# CTHT_0019220, Trehalose-6-phosphate synthase, Chaetomium thermophilum

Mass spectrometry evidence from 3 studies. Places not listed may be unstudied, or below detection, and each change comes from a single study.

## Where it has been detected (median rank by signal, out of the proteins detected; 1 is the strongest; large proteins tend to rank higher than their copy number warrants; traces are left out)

  cultured cells	#850 of 5000 (1 study)
  mycelium	#930 of 3700 (1 study)

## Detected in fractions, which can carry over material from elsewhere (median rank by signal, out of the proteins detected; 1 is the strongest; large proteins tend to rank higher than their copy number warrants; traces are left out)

  cultured cells, high-molecular-weight SEC fractions	#200 of 3000 (1 study)